SHANK1 SH3 and multiple ankyrin repeat domains protein 1, Homo sapiens

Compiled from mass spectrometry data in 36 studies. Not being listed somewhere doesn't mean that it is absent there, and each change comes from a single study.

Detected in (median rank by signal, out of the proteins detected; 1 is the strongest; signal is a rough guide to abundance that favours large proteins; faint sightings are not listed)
prefrontal cortex  #1100 of 8500 (1 study)
Purkinje cells  #1100 of 3400 (1 study)
hippocampus  #1600 of 4200 (3 studies, 1500 to 1700)
CA1 region of hippocampus  #1800 of 5300 (1 study)
cerebellum  #1600 of 3700 (5 studies, 330 to 2000)
white matter  #2400 of 6900 (1 study)
skeletal muscle  #2100 of 5100 (1 study)
motor cortex  #1700 of 3000 (1 study)
frontal cortex  #2200 of 5100 (2 studies, 1800 to 2700)
premotor cortex  #1900 of 3700 (1 study)
entorhinal cortex  #2300 of 4800 (1 study)
high-grade glioma  #2400 of 4600 (1 study)
perirhinal cortex  #2500 of 4900 (1 study)
cerebral cortex  #2700 of 5500 (2 studies, 1800 to 3600)
temporal lobe  #2400 of 3800 (1 study)
occipital cortex  #2500 of 3800 (1 study)
temporal cortex  #2900 of 4800 (2 studies, 2700 to 3100)
RKO cells  #4000 of 7300 (3 studies, 1900 to 4800)
brain  #3500 of 5100 (1 study)
mesenchymal stem cells  #4600 of 7500 (1 study)
iPSC-derived dopaminergic neurons  #5900 of 8800 (1 study)

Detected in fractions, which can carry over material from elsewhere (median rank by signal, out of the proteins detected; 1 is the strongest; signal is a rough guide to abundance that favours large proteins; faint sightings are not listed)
brain, sarkosyl-insoluble fraction  #280 of 2500 (1 study)
angular gyrus, sarkosyl-insoluble fraction  #510 of 7500 (1 study)
cerebral cortex, synaptoneurosomes  #1400 of 5400 (1 study)

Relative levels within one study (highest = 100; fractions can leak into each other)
RKO cells 100, HT-29 cells 16, induced pluripotent stem cells 16
COG-LL-402h cells 100, TMD5 cells 56, RCH-ACV cells 54, MHH-CALL-3 cells 52, down to MHH-CALL-2 cells 13

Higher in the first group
cortical organoids (IDMA medium) vs undifferentiated iPSCs, in 10-week cortical organoids differentiated from human induced pluripotent stem cells vs human induced pluripotent stem cells (UCLiOO017-A-1 line): quantified only in IDMA organoid (n=3)
elesclomol with CuCl2 vs vehicle (DMSO), in human HT-1080 fibrosarcoma cells: 2x (n=3)
day 14 of neuronal induction vs undifferentiated iPSCs, in human iPSC-derived cells carrying doxycycline-inducible NGN2, cultured feeder-free: quantified only in Day 14 neurons (n=3)
day 14 of neuronal differentiation vs undifferentiated iPSCs, in human KOLF2.1J iPSCs differentiated into neurons in culture: 5x (n=5)
day 21 of neuronal differentiation vs undifferentiated iPSCs, in human KOLF2.1J iPSCs differentiated into neurons in culture: 8.4x (n=5)
day 28 of neuronal differentiation vs undifferentiated iPSCs, in human KOLF2.1J iPSCs differentiated into neurons in culture: 9.2x (n=5)
IFN-γ (48 h) vs no IFN-γ, both with negative control siRNA, in human NCI-H1944 lung adenocarcinoma cells: 2x (n=3)

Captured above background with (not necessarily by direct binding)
TurboID-TRIM52 pull-down vs TurboID-EGFP pull-down, both untreated, in streptavidin pull-downs of biotinylated proteins from human RKO cells expressing TurboID-TRIM52 vs streptavidin pull-downs of biotinylated proteins from human RKO cells expressing TurboID-EGFP: 2.3x (n=3)

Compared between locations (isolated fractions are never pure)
RKO cells vs iPSCs, in Homo sapiens: 6.4x higher (n=3)